Proteome of extracellular vesicles from the adipocyte fraction of human liposuction fat (1 to 231 of 925)

Liposuction adipose tissue from women was separated into its buoyant adipocyte fraction and the stromal vascular fraction. Extracellular vesicles released by the adipocyte fraction were isolated and analysed by label-free proteomics, as a human counterpart to vesicles from mouse fat studied for effects on insulin secretion.

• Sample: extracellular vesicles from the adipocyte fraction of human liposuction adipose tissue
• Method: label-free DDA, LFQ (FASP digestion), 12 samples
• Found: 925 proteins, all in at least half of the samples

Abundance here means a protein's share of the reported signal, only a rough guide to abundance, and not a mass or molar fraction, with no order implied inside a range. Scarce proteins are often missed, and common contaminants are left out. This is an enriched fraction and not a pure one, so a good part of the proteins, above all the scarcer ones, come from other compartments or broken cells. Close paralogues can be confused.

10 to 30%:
symbol	protein_name	annotated_in
COL6A3	Collagen alpha-3(VI) chain	secreted and extracellular space

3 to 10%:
gene	protein	annotated_in
ANXA1	Annexin A1	nucleus and cytoplasm
ANXA2/ANXA2P2	Annexin A2	secreted and extracellular space
AOC3	Amine oxidase [copper-containing] 3	cell membrane
COL6A1	Collagen alpha-1(VI) chain	secreted and extracellular space
COL6A2	Collagen alpha-2(VI) chain	secreted and extracellular space
FBN1	Fibrillin-1	secreted and extracellular space

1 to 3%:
symbol	description	annotated_in
ANXA5	Annexin A5	
ANXA6	Annexin A6	cytoplasm and melanosome
CAV1	Caveolin-1	Golgi and cell membrane
CYB5R3	NADH-cytochrome b5 reductase 3	endoplasmic reticulum and mitochondrion
EPHX1	Epoxide hydrolase 1	microsome membrane and endoplasmic reticulum
HBA1	Hemoglobin subunit alpha	
HBB	Hemoglobin subunit beta	
MVP	Major vault protein	cytoplasm and nucleus
SLC4A1	Band 3 anion transport protein	cell membrane and basolateral cell membrane

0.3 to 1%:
symbol	description	annotated_in
ACSL1	Long-chain-fatty-acid--CoA ligase 1	mitochondrion and peroxisome
ACTB	Actin, cytoplasmic 1	cytoplasm and cytoskeleton
ANK1	Ankyrin-1	cytoplasm and cytoskeleton
APOA1	Apolipoprotein A-I	secreted
CAVIN1	Caveolae-associated protein 1	membrane and caveola
CD36	Platelet glycoprotein 4	cell membrane and membrane raft
CES1	Liver carboxylesterase 1	endoplasmic reticulum and cytoplasm
H3C15/H3-4/H3-3A/…	Histone H3.2	nucleus and chromosome
H4C1	Histone H4	nucleus and chromosome
LAMC1	Laminin subunit gamma-1	secreted and extracellular space
LNPEP	Leucyl-cystinyl aminopeptidase	cell membrane and secreted
LRP1	Prolow-density lipoprotein receptor-related protein 1	cell membrane and membrane
MAOA	Amine oxidase [flavin-containing] A	mitochondrion
PCYOX1	Prenylcysteine oxidase 1	lysosome
PLIN1	Perilipin-1	endoplasmic reticulum and lipid droplet
PRXL2A	Peroxiredoxin-like 2A	cytoplasm and secreted
RTN4	Reticulon-4	endoplasmic reticulum and cell membrane

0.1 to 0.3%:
gene	description	annotated_in
A2M	Alpha-2-macroglobulin	secreted
ACTN4	Alpha-actinin-4	nucleus and cytoplasm
AHNAK	Neuroblast differentiation-associated protein AHNAK	nucleus
ALDH3A2	Aldehyde dehydrogenase family 3 member A2	microsome membrane and endoplasmic reticulum
APMAP	Adipocyte plasma membrane-associated protein	membrane
APOH	Beta-2-glycoprotein 1	secreted
ASPH	Aspartyl/asparaginyl beta-hydroxylase	endoplasmic reticulum and sarcoplasmic reticulum membrane
BCAP31	B-cell receptor-associated protein 31	endoplasmic reticulum
CACNA2D1	Voltage-dependent calcium channel subunit alpha-2/delta-1	membrane and cell membrane
CANX	Calnexin	endoplasmic reticulum and mitochondrion
CAV2	Caveolin-2	nucleus and cytoplasm
CAVIN2	Caveolae-associated protein 2	cytoplasm and cytosol
COL6A6	Collagen alpha-6(VI) chain	secreted and extracellular space
CPM	Carboxypeptidase M	cell membrane
CYB5A	Cytochrome b5	endoplasmic reticulum and microsome membrane
DSP	Desmoplakin	cell junction and desmosome
EHD2	EH domain-containing protein 2	cell membrane and membrane
EPB42	Protein 4.2	cell membrane and cytoplasm
GANAB	Neutral alpha-glucosidase AB	endoplasmic reticulum and Golgi
GNAI2	Guanine nucleotide-binding protein G(i) subunit alpha-2	cytoplasm and cytoskeleton
GNB2	Guanine nucleotide-binding protein G(I)/G(S)/G(T) subunit beta-2	cytoplasm and perinuclear region
GYS1	Glycogen [starch] synthase, muscle	
H2AC14/H2AC12/H2AJ/…	Histone H2A type 1-J	nucleus and chromosome
H2BC13/H2BC14/H2BC15/…	Histone H2B type 1-L	nucleus and chromosome
HSP90B1	Endoplasmin	endoplasmic reticulum and sarcoplasmic reticulum lumen
HSPA5	Endoplasmic reticulum chaperone BiP	endoplasmic reticulum and melanosome
IGF2R	Cation-independent mannose-6-phosphate receptor	Golgi and endosome membrane
ITGA7	Integrin alpha-7	membrane
ITGB1	Integrin beta-1	cell membrane and cell projection
LAMA4	Laminin subunit alpha-4	secreted and extracellular space
LAMB2	Laminin subunit beta-2	secreted and extracellular space
MAOB	Amine oxidase [flavin-containing] B	mitochondrion
MCAM	Cell surface glycoprotein MUC18	membrane
MFAP5	Microfibrillar-associated protein 5	secreted and extracellular space
MGLL	Monoglyceride lipase	cytoplasm and cytosol
MGST1	Microsomal glutathione S-transferase 1	endoplasmic reticulum and mitochondrion
MYH9	Myosin-9	cytoplasm and cytoskeleton
MYO1C	Unconventional myosin-Ic	cytoplasm and nucleus
MYOF	Myoferlin	cell membrane and nucleus
P4HB	Protein disulfide-isomerase	endoplasmic reticulum and melanosome
PARP4	Protein mono-ADP-ribosyltransferase PARP4	cytoplasm and nucleus
RETSAT	All-trans-retinol 13,14-reductase	endoplasmic reticulum
RPS27A/UBC	Ubiquitin-ribosomal protein eS31 fusion protein	cytoplasm and nucleus
RTN1	Reticulon-1	endoplasmic reticulum and Golgi
SLC2A1	Solute carrier family 2, facilitated glucose transporter member 1	cell membrane and melanosome
SPTA1	Spectrin alpha chain, erythrocytic 1	cytoplasm and cytoskeleton
SPTB	Spectrin beta chain, erythrocytic	cytoplasm and cytoskeleton
STOM	Stomatin	cell membrane and cytoplasm
TMEM43	Transmembrane protein 43	endoplasmic reticulum and nucleus
VDAC2	Non-selective voltage-gated ion channel VDAC2	mitochondrion and membrane

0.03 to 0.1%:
symbol	description	annotated_in
ACTA1	Actin, alpha skeletal muscle	cytoplasm and cytoskeleton
ADH1B/ADH1A	All-trans-retinol dehydrogenase [NAD(+)] ADH1B	cytoplasm
AGPAT2	1-acyl-sn-glycerol-3-phosphate acyltransferase beta	endoplasmic reticulum
ALDH2	Aldehyde dehydrogenase, mitochondrial	mitochondrion
ANXA11	Annexin A11	cytoplasm and melanosome
ANXA3	Annexin A3	
ANXA4	Annexin A4	zymogen granule membrane
ANXA7	Annexin A7	
APOC1	Apolipoprotein C-I	secreted
APOD	Apolipoprotein D	secreted
ARL6IP1	ADP-ribosylation factor-like protein 6-interacting protein 1	endomembrane system and endoplasmic reticulum
ARL6IP5	PRA1 family protein 3	endoplasmic reticulum and cell membrane
ATP1A1	Sodium/potassium-transporting ATPase subunit alpha-1	cell membrane and basolateral cell membrane
ATP2A2	Sarcoplasmic/endoplasmic reticulum calcium ATPase 2	endoplasmic reticulum and sarcoplasmic reticulum membrane
ATP2B4	Plasma membrane calcium-transporting ATPase 4	cell membrane and cell projection
ATP5F1B	ATP synthase F(1) complex subunit beta, mitochondrial	mitochondrion
BPNT2	Golgi-resident adenosine 3',5'-bisphosphate 3'-phosphatase	Golgi
BSG	Basigin	melanosome and cell membrane
C4BPA	C4b-binding protein alpha chain	secreted
CA1	Carbonic anhydrase 1	cytoplasm
CALR	Calreticulin	endoplasmic reticulum and cytoplasm
CAVIN3	Caveolae-associated protein 3	cytoplasm and membrane
CD47	Leukocyte surface antigen CD47	cell membrane
CD59	CD59 glycoprotein	cell membrane and secreted
CD81	CD81 antigen	cell membrane and basolateral cell membrane
CD9	CD9 antigen	cell membrane and membrane
CLTC	Clathrin heavy chain 1	cytoplasmic vesicle membrane and membrane
CPNE3	Copine-3	nucleus and cytoplasm
CYB5B	Cytochrome b5 type B	mitochondrion
DDOST	Dolichyl-diphosphooligosaccharide--protein glycosyltransferase 48 kDa subunit	endoplasmic reticulum
EEF1A1P5/EEF1A1/EEF1A2	Putative elongation factor 1-alpha-like 3	cytoplasm
EPB41	Protein 4.1	cytoplasm and cytoskeleton
ERAP1	Endoplasmic reticulum aminopeptidase 1	endoplasmic reticulum
ERLIN2	Erlin-2	endoplasmic reticulum
ERP44	Endoplasmic reticulum resident protein 44	endoplasmic reticulum
ESYT1	Extended synaptotagmin-1	endoplasmic reticulum and cell membrane
FABP4	Fatty acid-binding protein, adipocyte	cytoplasm and nucleus
FASN	Fatty acid synthase	cytoplasm and melanosome
FCN3	Ficolin-3	secreted
FLOT1	Flotillin-1	cell membrane and endosome
FLOT2	Flotillin-2	cell membrane and membrane
FTH1	Ferritin heavy chain	cytoplasm and lysosome
FTL	Ferritin light chain	cytoplasmic vesicle and autophagosome
GAPDH	Glyceraldehyde-3-phosphate dehydrogenase	cytoplasm and cytosol
GLG1	Golgi apparatus protein 1	Golgi and cytoplasm
GNA11	Guanine nucleotide-binding protein subunit alpha-11	cell membrane and cytoplasm
GNAI1	Guanine nucleotide-binding protein G(i) subunit alpha-1	nucleus and cytoplasm
GNAS	Guanine nucleotide-binding protein G(s) subunit alpha isoforms short	cell membrane
GNB1	Guanine nucleotide-binding protein G(I)/G(S)/G(T) subunit beta-1	
GNG12	Guanine nucleotide-binding protein G(I)/G(S)/G(O) subunit gamma-12	cell membrane
GPAM	Glycerol-3-phosphate acyltransferase 1, mitochondrial	mitochondrion
HADHA	Trifunctional enzyme subunit alpha, mitochondrial	mitochondrion
HADHB	Trifunctional enzyme subunit beta, mitochondrial	mitochondrion and endoplasmic reticulum
HBD	Hemoglobin subunit delta	
HLA-A	HLA class I histocompatibility antigen, A alpha chain	cell membrane and endoplasmic reticulum
HSD17B12	Very-long-chain 3-oxoacyl-CoA reductase	endoplasmic reticulum
HSPG2	Basement membrane-specific heparan sulfate proteoglycan core protein	secreted and extracellular space
IGHG1	Immunoglobulin heavy constant gamma 1	secreted and cell membrane
IGHG3		
IGKV3-11		
ITGA1	Integrin alpha-1	membrane
ITGA2B	Integrin alpha-IIb	membrane
ITGAV	Integrin alpha-V	cell membrane and cell junction
JUP	Junction plakoglobin	cell junction and adherens junction
LAMB1	Laminin subunit beta-1	secreted and extracellular space
LAMP1	Lysosome-associated membrane glycoprotein 1	lysosome and endosome membrane
LGALS1	Galectin-1	secreted and extracellular space
LGALS3BP	Galectin-3-binding protein	secreted and extracellular space
LMAN1	Protein ERGIC-53	endoplasmic reticulum and Golgi
LMAN2	Vesicular integral-membrane protein VIP36	endoplasmic reticulum and Golgi
LSS	Lanosterol synthase	endoplasmic reticulum
M6PR	Cation-dependent mannose-6-phosphate receptor	lysosome
MFAP2	Microfibrillar-associated protein 2	secreted and extracellular space
MGST3	Glutathione S-transferase 3, mitochondrial	mitochondrion
MRC1	Macrophage mannose receptor 1	endosome membrane and cell membrane
NID1	Nidogen-1	secreted and extracellular space
NID2	Nidogen-2	secreted and extracellular space
PDIA3	Protein disulfide-isomerase A3	endoplasmic reticulum and melanosome
PGRMC1	Membrane-associated progesterone receptor component 1	microsome membrane and smooth endoplasmic reticulum membrane
PGRMC2	Membrane-associated progesterone receptor component 2	membrane and nucleus
PLIN4	Perilipin-4	cell membrane and cytoplasm
PPIB	Peptidyl-prolyl cis-trans isomerase B	virion and endoplasmic reticulum
PRDX2	Peroxiredoxin-2	cytoplasm
PRKCSH	Glucosidase 2 subunit beta	endoplasmic reticulum
RAB11B	Ras-related protein Rab-11B	recycling endosome membrane and cytoplasmic vesicle
RAB1B/RAB1C	Ras-related protein Rab-1B	cytoplasm and membrane
RAC1/RAC3/RAC2	Ras-related C3 botulinum toxin substrate 1	cell membrane and melanosome
RALA	Ras-related protein Ral-A	cell membrane and cleavage furrow
RAP1B/RAP1BL	Ras-related protein Rap-1b	cell membrane and cytoplasm
RDH5	Retinol dehydrogenase 5	endoplasmic reticulum
RHOA/RHOC	Transforming protein RhoA	cell membrane and cytoplasm
RPN1	Dolichyl-diphosphooligosaccharide--protein glycosyltransferase subunit 1	endoplasmic reticulum and melanosome
RPN2	Dolichyl-diphosphooligosaccharide--protein glycosyltransferase subunit 2	endoplasmic reticulum
RPS11	Small ribosomal subunit protein uS17	cytoplasm and nucleus
RPS2	Small ribosomal subunit protein uS5	cytoplasm and nucleus
RPS3	Small ribosomal subunit protein uS3	cytoplasm and nucleus
RPS3A	Small ribosomal subunit protein eS1	cytoplasm and nucleus
RPS4X/RPS4Y1	Small ribosomal subunit protein eS4, X isoform	cytoplasm and nucleus
RPS7	Small ribosomal subunit protein eS7	cytoplasm and cytoskeleton
RPS8	Small ribosomal subunit protein eS8	cytoplasm and membrane
RPS9	Small ribosomal subunit protein uS4	cytoplasm and nucleus
RRAS	Ras-related protein R-Ras	cell membrane
RTN3	Reticulon-3	endoplasmic reticulum and Golgi
S100A10	Protein S100-A10	
S100A6	Protein S100-A6	nucleus and cytoplasm
SCARB2	Lysosome membrane protein 2	lysosome
SERPINH1	Serpin H1	endoplasmic reticulum
SLC25A6	ADP/ATP translocase 3	mitochondrion and membrane
SLC2A4	Solute carrier family 2, facilitated glucose transporter member 4	cell membrane and endomembrane system
SLC3A2	Amino acid transporter heavy chain SLC3A2	apical cell membrane and cell membrane
SORT1	Sortilin	Golgi and endosome membrane
SRI	Sorcin	cytoplasm and sarcoplasmic reticulum membrane
SURF4	Surfeit locus protein 4	endoplasmic reticulum and Golgi
SYNGR2	Synaptogyrin-2	cytoplasmic vesicle membrane and cytoplasmic vesicle
SYPL1	Synaptophysin-like protein 1	cytoplasmic vesicle membrane and melanosome
TECR	Very-long-chain enoyl-CoA reductase	endoplasmic reticulum
TEP1	Telomerase protein component 1	nucleus and chromosome
TF	Serotransferrin	secreted
TGFBI	Transforming growth factor-beta-induced protein ig-h3	secreted and extracellular space
TICAM2/TMED7	TIR domain-containing adapter molecule 2	cytoplasm and Golgi
TM9SF2	Transmembrane 9 superfamily member 2	endosome membrane and Golgi
TMED10	Transmembrane emp24 domain-containing protein 10	endoplasmic reticulum and Golgi
TMED2	Transmembrane emp24 domain-containing protein 2	cytoplasmic vesicle membrane and cytoplasmic vesicle
TMED9	Transmembrane emp24 domain-containing protein 9	endoplasmic reticulum and Golgi
TMT1A	Thiol S-methyltransferase TMT1A	lipid droplet and endoplasmic reticulum
TUBA1B/TUBA1C/TUBA4A	Tubulin alpha-1B chain	cytoplasm and cytoskeleton
TUBB	Tubulin beta chain	cytoplasm and cytoskeleton
UQCRC2	Cytochrome b-c1 complex subunit 2, mitochondrial	mitochondrion
VAT1	Synaptic vesicle membrane protein VAT-1 homolog	cytoplasm and mitochondrion
VDAC1	Non-selective voltage-gated ion channel VDAC1	mitochondrion and cell membrane
VKORC1L1	Vitamin K epoxide reductase complex subunit 1-like protein 1	endoplasmic reticulum
VTN	Vitronectin	secreted and extracellular space

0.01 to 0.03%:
gene	name	annotated_in
ABHD5	1-acylglycerol-3-phosphate O-acyltransferase ABHD5	cytoplasm and lipid droplet
ASAH1	Acid ceramidase	lysosome and secreted
ATP5F1A	ATP synthase F(1) complex subunit alpha, mitochondrial	mitochondrion and cell membrane
CD151	CD151 antigen	cell membrane
CNTFR	Ciliary neurotrophic factor receptor subunit alpha	cell membrane
ERGIC1	Endoplasmic reticulum-Golgi intermediate compartment protein 1	endoplasmic reticulum and Golgi
GNAQ	Guanine nucleotide-binding protein G(q) subunit alpha	cell membrane and Golgi
IGHA1	Immunoglobulin heavy constant alpha 1	secreted and cell membrane
ILVBL	2-hydroxyacyl-CoA lyase 2	endoplasmic reticulum
MLEC	Malectin	endoplasmic reticulum
RPS13	Small ribosomal subunit protein uS15	cytoplasm and nucleus
RPS5	Small ribosomal subunit protein uS7	cytoplasm and nucleus
SDCBP	Syntenin-1	cell junction and focal adhesion
TFRC	Transferrin receptor protein 1	cell membrane and melanosome
TMED4	Transmembrane emp24 domain-containing protein 4	endoplasmic reticulum
UQCRC1	Cytochrome b-c1 complex subunit 1, mitochondrial	mitochondrion

Adipocyte proteins such as perilipin-1, Cavin1, CD36, AOC3, APMAP and ACSL1 appear alongside collagen VI and caveolin-1, consistent with vesicles shed by fat cells. Hemoglobins, band 3 and plasma proteins (alpha-2-macroglobulin, beta-2-glycoprotein 1) reflect blood carried over from the liposuction material.